# Arabidopsis thaliana TUBB8 (Tubulin beta-8 chain)

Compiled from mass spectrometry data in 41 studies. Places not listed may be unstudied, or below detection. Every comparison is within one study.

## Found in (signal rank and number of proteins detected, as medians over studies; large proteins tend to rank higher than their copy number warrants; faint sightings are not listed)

- root | no. 130 of 6600 (5 studies, 47 to 1400)
- cultured cells | no. 260 of 5100 (2 studies, 37 to 490)
- mature pollen | no. 230 of 3700 (1 study)
- seedling (Arabidopsis thaliana with Actinacidiphila bryophytorum) | no. 220 of 2400 (1 study)
- seedling (Arabidopsis thaliana with Actinacidiphila cocklensis) | no. 230 of 2400 (1 study)
- leaf epidermis (Arabidopsis thaliana with Fusarium graminearum) | no. 330 of 3600 (1 study)
- rosette | no. 340 of 2700 (4 studies, 110 to 1900)
- leaf epidermis | no. 860 of 3700 (1 study)
- seedling | no. 1000 of 4700 (11 studies, middle half 210 to 1900)
- leaf | no. 1100 of 2700 (6 studies, 350 to 2400)
- shoot | no. 1500 of 4400 (3 studies, 170 to 1800)
- whole plant | no. 1700 of 4900 (3 studies, 520 to 4600)
- cell suspension culture | no. 2300 of 4800 (1 study)

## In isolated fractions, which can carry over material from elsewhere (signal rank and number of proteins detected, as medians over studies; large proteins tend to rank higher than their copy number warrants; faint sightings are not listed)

- leaf, Golgi apparatus | no. 28 of 730 (1 study)
- cultured cells, clathrin-coated vesicles | no. 500 of 3400 (1 study)
- hypocotyl, membranes | no. 260 of 910 (1 study)
- cell suspension culture, soluble fraction | no. 1800 of 6000 (1 study)

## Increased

- phosphate vs phosphate-starved [Arabidopsis thaliana suspension cell cultures]: 1.6× (n=4)
- carbon starvation vs control with carbon [Arabidopsis thaliana Col-0 plants]: 1.6× (n=4)
- nitrogen starvation vs control with nitrogen [Arabidopsis thaliana Col-0 plants]: 2.2× (n=4)
- nitrogen starvation vs control with nitrogen, in atg5 knockout [Arabidopsis thaliana plants]: 1.9× (n=4)
- nitrogen starvation vs control with nitrogen, in atg7 knockout [Arabidopsis thaliana plants]: 1.7× (n=4)
- nitrogen starvation vs control with nitrogen, in atg8 nine-gene mutant [Arabidopsis thaliana plants]: 2× (n=4)

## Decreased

- jasmonic acid vs control medium [chromatin-enriched fraction of 5-day-old etiolated Arabidopsis thaliana al6 mutant seedling shoots]: quantified only in al6 control (n=3)
- ciaf1-1 mutant vs wild type Col-0 [leaves of mature rosette of Arabidopsis thaliana]: 1.4× (n=2)
- gun1-101 clpc1 double mutant (20 days) vs wild type (11 days) [seedlings of Arabidopsis thaliana Col-0]: 1.5× (n=3)
- 24 h white light vs 0 h (etiolated) [whole seedlings of Arabidopsis thaliana Col-0 grown 3 days in the dark]: 1.7× (n=3)
- light-grown vs dark-grown [Arabidopsis thaliana cell suspension cultures]: 1.5× (n=4)

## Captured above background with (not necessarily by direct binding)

- YFP-RH3 pull-down vs untransformed control, Pst DC3000 hrcC- inoculated [anti-GFP pull-downs from leaves of adult Arabidopsis thaliana plants inoculated with Pseudomonas syringae pv. tomato DC3000 hrcC-]: 6.5× (n=3)
- YFP-RH3 pull-down vs untransformed control, Pst DC3000 (HopZ1a) inoculated [anti-GFP pull-downs from leaves of adult Arabidopsis thaliana plants inoculated with Pseudomonas syringae pv. tomato DC3000 (HopZ1a)]: 7.7× (n=3)